# speH (S-adenosylmethionine decarboxylase proenzyme), Bacillus subtilis [O34426]

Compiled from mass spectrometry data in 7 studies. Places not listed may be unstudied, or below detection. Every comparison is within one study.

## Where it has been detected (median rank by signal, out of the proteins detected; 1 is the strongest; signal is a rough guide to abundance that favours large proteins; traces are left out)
* spores and germinating cells: no. 720 of 1500 (1 study)
* spores: no. 710 of 1300 (1 study)
* cultured cells: no. 850 of 1700 (5 studies, 270 to 1000)

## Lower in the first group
* 3% ethanol (60 min) vs untreated — Bacillus subtilis PY79 wild-type cells — quantified only in WT untreated (n=3)
* 3% ethanol (60 min) vs untreated, in stressosome deletion strain — Bacillus subtilis PY79 cells with clean deletion of rsbRA-rsbS and all other stressosome components — 9.2-fold (n=3)
* 3% ethanol (60 min) vs untreated, in rsbRA/rsbS stop-codon strain — Bacillus subtilis PY79 cells with stop codons in rsbRA and rsbS and deletion of other stressosome components — quantified only in Stop untreated (n=3)
* 60 min at 54 °C vs before heat shock, wild type — Bacillus subtilis cultures grown in LB medium at 37 °C — 3.8-fold (n=3)
* 30 min at 54 °C vs before heat shock, ymcA deletion — Bacillus subtilis cultures grown in LB medium at 37 °C — 4.7-fold (n=3)